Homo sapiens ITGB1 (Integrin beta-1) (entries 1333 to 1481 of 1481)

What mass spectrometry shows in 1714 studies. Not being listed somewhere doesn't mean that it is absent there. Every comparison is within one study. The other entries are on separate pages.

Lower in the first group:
• day 43 vs day 0 of differentiation — human cerebral organoids derived from stem cells — 1.3x (n=4)
• day 70 vs day 0 of differentiation — human cerebral organoids derived from stem cells — 1.7x (n=4)
• day 120 vs day 0 of differentiation — human cerebral organoids derived from stem cells — 1.9x (n=4)
• 12 h after BCR stimulation vs before stimulation — primary chronic lymphocytic leukemia B cells from peripheral blood of patients, cultured ex vivo — 2.3x (n=6)
• 24 h after BCR stimulation vs before stimulation — primary chronic lymphocytic leukemia B cells from peripheral blood of patients, cultured ex vivo — 3x (n=6)
• 48 h after BCR stimulation vs before stimulation — primary chronic lymphocytic leukemia B cells from peripheral blood of patients, cultured ex vivo — 2.3x (n=6)
• 96 h after BCR stimulation vs before stimulation — primary chronic lymphocytic leukemia B cells from peripheral blood of patients, cultured ex vivo — 1.9x (n=6)
• primary colorectal cancer tumour vs normal colon tissue — formalin-fixed paraffin-embedded tissue from colorectal cancer patients — 1.5x (n=16)
• wild-type anastellin (30 µM, 24 h) vs untreated — conditioned basal media from primary human coronary artery smooth muscle cells — 1.9x (n=3)
• L37AY40A mutant anastellin (30 µM, 24 h) vs untreated — conditioned basal media from primary human coronary artery smooth muscle cells — 1.9x (n=3)
• cortical organoids (IDMA medium) vs undifferentiated iPSCs — 10-week cortical organoids differentiated from human induced pluripotent stem cells vs human induced pluripotent stem cells (UCLiOO017-A-1 line) — 3x (n=3)
• cortical organoids (BrainPhys medium) vs undifferentiated iPSCs — 10-week cortical organoids differentiated from human induced pluripotent stem cells vs human induced pluripotent stem cells (UCLiOO017-A-1 line) — 3.6x (n=3)
• 14 days of differentiation (PBS) vs undifferentiated — human neural stem cells differentiated in culture for 14 days vs human neural stem cells in culture — 2.3x (n=3)
• HNF4A DNA-binding domain deletion vs wild type, at day 16 — immature hepatocytes (day 16 of differentiation) derived from human embryonic stem cells — 1.9x (n=4)
• poliovirus (4 h) vs mock — polysomes isolated from human Huh7 cells — 3.3x (n=3)
• day 7 vs day 0 of differentiation — human imBMEP-A immortalized bone marrow erythroid progenitor cells — 4.3x (n=8)
• day 1 vs day 0 of neuronal differentiation — H9 human embryonic stem cells differentiating into induced neurons by NGN2 induction — 1.3x (n=2)
• day 7 of neuronal induction vs undifferentiated iPSCs — human iPSC-derived cells carrying doxycycline-inducible NGN2, cultured feeder-free — 1.6x (n=3)
• iPSC 201B7 vs parental dermal fibroblasts — human induced pluripotent stem cells 201B7 vs human dermal fibroblasts HDF1388 in culture — 5.2x (n=3)
• aneurysm tissue without thrombus vs control aorta — infrarenal abdominal aorta tissue from human adults — 3.1x (n=5)
• IFNγ plus LPS vs IL-4 (48 h) — macrophages differentiated from human induced pluripotent stem cells — 1.5x (n=3)
• CDS2 knockout vs control sgRNA — human K562 leukemia cells — 1.6x (n=4)
• chromophobe renal cell carcinoma tumour vs adjacent healthy kidney tissue — adjacent non-tumour kidney tissue from patients with chromophobe renal cell carcinoma — 2.1x (n=10)
• differentiation day 3 (72 h) vs proliferating myoblasts (day -1) — immortalized human KM155C25 skeletal muscle satellite cells — 1.3x (n=3)
• differentiation day 4 (96 h) vs proliferating myoblasts (day -1) — immortalized human KM155C25 skeletal muscle satellite cells — 1.4x (n=3)
• hepatocellular carcinoma vs intrahepatic cholangiocarcinoma on normal liver — fresh-frozen tumour tissue from patients with liver or bile duct cancers — 1.9x (n=6)
• lung adenocarcinoma vs matched adjacent normal lung — surgically resected lung tissue from lung adenocarcinoma patients — 1.5x (n=22)
• lung tumor vs normal tumor-adjacent tissue — lung tissue of non-small cell lung cancer patients — 1.9x (n=25)
• fibrotic uninvolved airways vs non-fibrotic control airways — airway cells laser-microdissected from human lung tissue sections — 1.9x (n=6)
• fibrotic honeycomb airways vs non-fibrotic control airways — airway cells laser-microdissected from human lung tissue sections — 2.9x (n=6)
• long-term estrogen-deprived (LTED) vs parental, both serum-starved and unstimulated — human MCF7 breast cancer cells — 2.4x (n=3)
• tamoxifen-resistant (TAMR) vs parental, both serum-starved and unstimulated — human MCF7 breast cancer cells — 1.5x (n=3)
• long-term estrogen-deprived (LTED) cells in their own estrogen-free medium vs parental cells in normal medium — human MCF7 breast cancer cells — 2.2x (n=3)
• long-term estrogen deprivation vs parental regular medium — human MCF7 breast cancer cells — 2.6x (n=3)
• 100 nM crenolanib vs DMSO control — human MOLM-14 acute myeloid leukemia cells — 1.3x (n=3)
• 100 nM crenolanib vs DMSO control — extracellular vesicles secreted by human MOLM-14 acute myeloid leukemia cells — 1.7x (n=3)
• 10 nM crenolanib plus 50 nM HPI-1 vs DMSO control — extracellular vesicles secreted by human MOLM-14 acute myeloid leukemia cells — 1.5x (n=3)
• interferon gamma (M1 polarisation) vs M-CSF-only control — surface proteins of human monocyte-derived macrophages differentiated in culture from CD14+ blood monocytes — 2.7x (n=2)
• day 10 vs day 1 of differentiation, without IGF1 — primary human myotubes differentiated in culture from skeletal muscle myoblasts in serum-free medium — 1.5x (n=4)
• day 10 vs day 1 of differentiation, with IGF1 — primary human myotubes differentiated in culture from skeletal muscle myoblasts in serum-free medium — 1.7x (n=4)
• ONECUT2 induction with doxycycline vs uninduced — human NCI-H510 small cell lung cancer cells with doxycycline-inducible ONECUT2 — 1.6x (n=4)
• crenolanib vs PDGFB — conditioned medium of human pancreatic stellate cells — 4.3x (n=3)
• long-term zinc treatment vs untreated — human PC-3 prostate cancer cells — 1.6x (n=3)
• vemurafenib-resistant vs vemurafenib-sensitive parental cells — human RKO colon carcinoma cells — 1.6x (n=7)
• palbociclib alone (enlarged) vs palbociclib plus Torin1 for 6 days — human RPE1 cells arrested in G1 with palbociclib — 1.4x (n=3)
• periprosthetic joint infection vs non-infectious arthroplasty failure — sonicate fluid from arthroplasty components removed at revision surgery from people — 3.2x (n=24)
• postoperative leakage vs no leakage, day 1 after surgery — postoperative abdominal drain fluid from patients after pancreatic surgery — 1.6x (n=14)
• chronic vs acute stimulation at day 6 — in vitro stimulated primary human T cells — 3.1x (n=3)
• chronic vs acute stimulation at day 8 — in vitro stimulated primary human T cells — 5.1x (n=3)
• 32 °C vs 37 °C in non-silencing control cells — human U-2 OS osteosarcoma cells — 1.8x (n=4)
• 32 °C vs 37 °C in CPSF6 knockdown cells — human U-2 OS osteosarcoma cells — 1.6x (n=4)
• CKD stage 5 vs healthy controls — urine of adult people — 2.8x (n=6)
• CKD stage 5 vs CKD stage 1 — urine of adult people — 2.1x (n=9)
• recipients 1 year after transplantation vs donors before transplantation — urine of people in living kidney transplantation — 1.8x (n=4)
• TA shRNA knockdown vs no knockdown, both with doxycycline for 9 days — human WaGa Merkel cell carcinoma cells — 1.6x (n=3)
• TA shRNA knockdown vs wild type (10 days) — human WaGa Merkel cell carcinoma cells — 1.6x (n=3)
• etoposide-resistant WERI-ETOR vs parental WERI-RB1 — human WERI-RB1 retinoblastoma cells — 1.9x (n=5)

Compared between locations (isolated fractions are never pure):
• embryonal carcinoma cells vs foreskin fibroblasts — Homo sapiens — 2.4x lower (n=3)
• adipocyte-fraction EVs vs stromal vascular fraction EVs — Homo sapiens extracellular vesicles — 1.7x higher (n=11)
• primary adipocytes vs stromal vascular fraction — Homo sapiens — 2x higher (n=7)
• P1 subpopulation vs unfractionated bulk sEVs — Homo sapiens cardiac progenitor cells extracellular vesicles — 2.5x higher (n=4)
• P3 subpopulation vs unfractionated bulk sEVs — Homo sapiens cardiac progenitor cells extracellular vesicles — 2x lower (n=4)
• P1 vs P2 subpopulation — small extracellular vesicles from human cardiac progenitor cell cultures, SEC-separated — 2.2x higher (n=4)
• P3 vs P2 subpopulation — small extracellular vesicles from human cardiac progenitor cell cultures, SEC-separated — 2.3x lower (n=4)
• membrane/organelle fraction vs cytosol, resting cells — Homo sapiens CD4+ T cells — 3.2x higher (n=3)
• isolated cerebral vessels vs bulk cortical tissue — cortical brain tissue of healthy adult humans — 22x higher (n=4)
• cerebrospinal fluid vs blood plasma, medulloblastoma patients — Homo sapiens extracellular vesicles — 1.6x lower (n=3)
• cortical plate vs ventricular zone — microdissected layers of human developing neocortex — 4x lower (n=4, technical repeats)
• nucleus vs cytoplasm in mock-infected cells — Homo sapiens cultured cells — 6.1x lower (n=4)
• exomeres vs extracellular vesicle pellet, 2D culture — conditioned medium of human DiFi colorectal cancer cells — 8.7x lower (n=3)
• supermeres vs extracellular vesicle pellet, 2D culture — conditioned medium of human DiFi colorectal cancer cells — quantified only in EV pellet 2D (n=3)
• exomeres vs extracellular vesicle pellet, 3D culture — conditioned medium of human DiFi colorectal cancer cells — 14x lower (n=3)
• supermeres vs extracellular vesicle pellet, 3D culture — conditioned medium of human DiFi colorectal cancer cells — quantified only in EV pellet 3D (n=3)
• non-vesicular fraction vs small EVs — conditioned medium of human DiFi colorectal cancer cells grown in a 3D hollow-fiber bioreactor — 48x lower (n=4)
• embryonic stem cells vs foreskin fibroblasts — Homo sapiens — 4.7x lower (n=3)
• epithelium overlying fibroblastic foci vs IPF alveoli — laser-capture microdissected formalin-fixed lung tissue from humans — 2.8x lower (n=11)
• fibroblasts vs embryonic stem cells — Homo sapiens — 2.6x higher (n=3)
• fibroblasts vs iPSCs — Homo sapiens — 4x higher (n=3)
• foreskin fibroblasts vs H9 embryonic stem cells — Homo sapiens — 3.4x higher (n=3)
• foreskin fibroblasts vs HS980 embryonic stem cells — Homo sapiens — 2.8x higher (n=3)
• nuclear vs cytoplasmic fraction, mock-infected — Homo sapiens foreskin fibroblasts — 3.9x lower (n=3)
• tumor cell regions vs cancer-associated fibroblast regions — Homo sapiens — 3.8x lower (n=3)
• plasma membrane vs crude membrane in HBMEC/ciB cells — Homo sapiens HBMEC/ciB cells — 1.6x higher (n=3)
• plasma membrane vs crude membrane in hCMEC/D3 cells — Homo sapiens hCMEC/D3 cells — 1.6x higher (n=3)
• HCT116 vs HCT15 cells, both with BSA vehicle — Homo sapiens — 1.7x higher (n=6)
• plasma membrane vs whole cell lysate — Homo sapiens HEK293 cells — 23x higher (n=3)
• nuclear fraction vs cytoplasmic fraction — Homo sapiens HEK293F cells — 2.5x lower (n=4)
• microsomes vs cell lysate — human HEK293T cells expressing cleavable epitope-tagged REEP5 — 2.3x higher (n=3)
• microsomes vs cell lysate — human HEK293T cells expressing cleavable epitope-tagged SEC61b — 1.7x higher (n=3)
• hepatic stellate cells vs hepatocytes — Homo sapiens — 6.6x higher (n=3)
• HepG2 cells vs PH5CH hepatocytes — Homo sapiens — 5.2x lower (n=3)
• Huh-7 Lunet hepatoma cells vs HEK293 cells — Homo sapiens — 12x higher (n=4)
• HUVECs vs iPSCs — Homo sapiens — 5.6x higher (n=3)
• hiPS cells vs HEK293 cells, both carrying inducible KRAB-dCas9 — Homo sapiens — 3.2x higher (n=3)
• 30,000 g pellet vs 10,000 g pellet — extracellular vesicles from conditioned medium of human Jurkat cells — 2.6x higher (n=3)
• 100,000 g pellet vs 10,000 g pellet — extracellular vesicles from conditioned medium of human Jurkat cells — 7.3x higher (n=3)
• KURAMOCHI vs OVSAHO cells — Homo sapiens — 2.1x higher (n=6)
• KURAMOCHI vs NIHOVCAR3 cells — Homo sapiens — 1.8x higher (n=6)
• KURAMOCHI vs CAOV3 cells — Homo sapiens — 1.8x lower (n=6)
• CD44-negative GLAST-negative oligodendrocyte-like cells vs CD44-positive GLAST-positive astrocyte-like cells — sorted cells of the IDH1-mutant astrocytoma-derived line LGG275 after growth factor withdrawal — 1.9x lower (n=3)
• liver sinusoidal endothelial cells vs hepatocytes — Homo sapiens — 2.6x higher (n=3)
• blood vessels vs alveoli — laser-microdissected formalin-fixed paraffin-embedded lung sections from people with idiopathic pulmonary fibrosis — 2.8x higher (n=3)
• MCF-7 vs HEK293 cells — Homo sapiens — 1.6x lower (n=3)
• MDA-MB-231 exosomes vs MCF7 exosomes — Homo sapiens extracellular vesicles — 5.4x higher (n=4)
• extracellular vesicle fraction vs soluble factor fraction — serum-free conditioned medium of human MRC5 lung fibroblasts — 15x higher (n=5)
• nucleus vs cytosol — human neural stem cells — 2.1x higher (n=4)
• hSYN1::dTomato+ neurons vs SOX2::EGFP+ progenitors at day 40 — Homo sapiens — 2x lower (n=3)
• hSYN1::dTomato+ neurons vs SOX2::EGFP+ progenitors at day 60 — Homo sapiens — 2.2x lower (n=3)
• hSYN1::dTomato+ neurons vs SOX2::EGFP+ progenitors at day 90 — Homo sapiens — 2.2x lower (n=3)
• hSYN1::dTomato+ neurons vs SOX2::EGFP+ progenitors at day 120 — Homo sapiens — 1.7x lower (n=3)
• stroma vs tumor epithelium — Homo sapiens — 2x higher (n=15)
• PC3 vs 22RV1 cells, both vehicle controls in full medium — Homo sapiens — 4.4x higher (n=2)
• regulatory T cells vs conventional CD4+ T cells — Homo sapiens — 2x higher (n=3)
• RKO cells vs iPSCs — Homo sapiens — 2x higher (n=3)
• RS4;11 B-ALL cells vs EBV B lymphoblastoid cells — Homo sapiens cell surface — 3.5x higher (n=3)
• SCC-25 cells vs HSC-6 cells — Homo sapiens — 4.6x higher (n=3)
• tumor cell compartment vs stroma compartment, primary tumor — Homo sapiens — 15x lower (n=12)
• small extracellular vesicles vs cell lysate — human SW480 colorectal cancer cells — 210x higher (n=3)
• large extracellular vesicles vs cell lysate — human SW480 colorectal cancer cells — 150x higher (n=3)
• small membrane-bound remnants vs cell lysate — human SW480 colorectal cancer cells — 38x higher (n=3)
• small extracellular vesicles vs cell lysate — human SW620 colorectal cancer cells — 120x higher (n=3)
• large extracellular vesicles vs cell lysate — human SW620 colorectal cancer cells — 67x higher (n=3)
• small membrane-bound remnants vs cell lysate — human SW620 colorectal cancer cells — 21x higher (n=3)
• extracellular vesicles vs whole cell lysate — Homo sapiens trophectoderm stem cells — 12x higher (n=6)
• whole adipose tissue vs stromal vascular fraction — Homo sapiens — 1.5x higher (n=7)
• white matter vs cortex in control brain — laser-microdissected formalin-fixed post-mortem human brain tissue — 4x higher (n=3)

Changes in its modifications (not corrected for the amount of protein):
• K551 acetylation (P05556): HDAC3 knockout with catalytically inactive HDAC3 vs wild type — human HAP1 cells — 1.4x higher (n=3)
• K794 ubiquitination (GlyGly-Lys) (P05556): SARS-CoV-2 infection (24 h) vs mock — human A549-ACE2 cells — 3x higher (n=4)
• S785 phosphorylation (P05556): orthochromatic stage vs polychromatophilic stage — FACS-sorted erythroid cells from in vitro differentiation of human CD34+ hematopoietic stem and progenitor cells — 3.8x lower (n=4)
• S785 phosphorylation (P05556): 10% serum (10 min) vs untreated — human HepG2 cells — 32x higher (n=4)
• S785 phosphorylation (P05556): cisplatin for 24 h vs untreated, V5-CT45 cells — human OVCAR5 ovarian cancer cells — 2.4x lower (n=4)
• S785 phosphorylation (P05556): kinase-dead DYRK1A(K188R)-SFB vs wild-type DYRK1A-SFB overexpression — human RPE-1 retinal pigment epithelial cells — 2.4x higher (n=4)
• T777 phosphorylation (P05556): activation for 6 h vs unstimulated — human Jurkat T cells — 1.8x higher (n=3)
• T777 phosphorylation (P05556): activation for 18 h vs unstimulated — human Jurkat T cells — 2.5x higher (n=3)
• T777 phosphorylation (P05556): 10% serum (10 min) vs untreated — human ML-1 cells — 2.2x lower (n=4)
• T777 phosphorylation (P05556): USP7 inhibitor (4 h) vs untreated — human retinal pigment epithelial cells — 1.6x higher (n=2)
• T777 phosphorylation (P05556): okadaic acid vs untreated — human retinal pigment epithelial cells — 1.7x higher (n=3)
• T777 phosphorylation (P05556): DYRK1B-SFB overexpression (doxycycline, 36 h) vs DYRK1B control line — human RPE1 epithelial cells — 2.3x higher (n=2)
• T777 phosphorylation (P05556): 2 µM rosiglitazone vs solvent control — differentiated human SGBS adipocytes at day 12 — 4.5x lower (n=4)
• T777 phosphorylation (P05556): differentiated adipocytes (solvent) vs preadipocytes — differentiated human SGBS adipocytes at day 12 vs human SGBS preadipocytes — 2.2x higher (n=4)
• T789 phosphorylation (P05556): USP7 inhibitor (4 h) vs untreated — human retinal pigment epithelial cells — 1.7x higher (n=2)
• Y783 phosphotyrosine (P05556): CRP-XL (10 µg/ml, 5 min) vs resting — washed blood platelets from healthy adult volunteers — 1.5x lower (n=5)
• Y783 phosphorylation (P05556): 10% serum (10 min) vs untreated — human cardiac myocytes (HCM) in culture — 2.4x lower (n=4)
• Y783 phosphorylation (P05556): vvDD-IL2 vaccinia virus infection vs mock — human PANC-1 pancreatic carcinoma cells — 1.3x higher (n=4)
• Y783 phosphorylation (P05556): USP7 inhibitor (2 h) vs untreated — human retinal pigment epithelial cells — 1.3x higher (n=3)
• Y783 phosphorylation (P05556): USP7 inhibitor (4 h) vs untreated — human retinal pigment epithelial cells — 1.6x higher (n=2)
• Y783 phosphorylation (P05556): kinase-dead DYRK1A(K188R)-SFB vs wild-type DYRK1A-SFB overexpression — human RPE-1 retinal pigment epithelial cells — 1.9x lower (n=4)
• Y783 phosphotyrosine (P05556): ETC-159 (56 h) vs vehicle — orthotopic xenograft tumours of human HPAF-II pancreatic cancer cells in NSG mice — 3x higher (n=5)
• Y795 tyrosine phosphorylation (P05556): CSK inhibitor (120 min) vs DMSO — human TMD8 B-cell lymphoma cells — 3.2x higher (n=3)